## Escherichia coli Ribose-5-phosphate isomerase B (rpiB)

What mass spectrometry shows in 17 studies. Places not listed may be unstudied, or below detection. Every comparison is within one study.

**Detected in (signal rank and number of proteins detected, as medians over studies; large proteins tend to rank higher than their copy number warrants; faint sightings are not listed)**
  cultured cells | no. 1300 of 2300 (10 studies, middle half 1000 to 1400)
  cultured cells (Escherichia coli with Escherichia virus T7) | no. 1600 of 2700 (1 study)

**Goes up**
  ssrA deletion vs wild type, both with pMW118 vector — Escherichia coli BW25113 cultures carrying the pMW118 vector — 1.6-fold (n=3)
  fur deletion vs wild type, anaerobic growth — uropathogenic Escherichia coli CFT073 cells grown in MOPS glucose minimal medium — 22-fold (n=3)
  fur ryhB double deletion vs wild type, anaerobic growth — uropathogenic Escherichia coli CFT073 cells grown in MOPS glucose minimal medium — 8-fold (n=3)
  sdsR deletion vs wild type — Escherichia coli K-12 MG1655 cells grown in Gutnick minimal medium and nitrogen-starved for 24 h — 1.5-fold (n=3)
  hfq deletion vs wild type — Escherichia coli K-12 MG1655 cells grown in Gutnick minimal medium and nitrogen-starved for 24 h — 2.3-fold (n=3)
  0.45 mM glyphosate from start (chronic) vs vehicle control — Escherichia coli K-12 MG1655 cultures in minimal medium — 8-fold (n=3)
  0.95 mM glyphosate from start (chronic) vs vehicle control — Escherichia coli K-12 MG1655 cultures in minimal medium — 17-fold (n=3)
  0.95 mM glyphosate added at 4 h (acute) vs vehicle control — Escherichia coli K-12 MG1655 cultures in minimal medium — 3.3-fold (n=3)

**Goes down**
  glucose plus casamino acids vs glucose only, strain LY177 — Escherichia coli cells grown in M9 minimal medium — quantified only in LY177 glucose (n=3)

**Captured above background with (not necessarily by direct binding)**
  DXPS pull-down vs blank control — pull-downs from Escherichia coli MG1655 lysate with His-tag immobilized DXPS — 2.5-fold (n=3, technical repeats)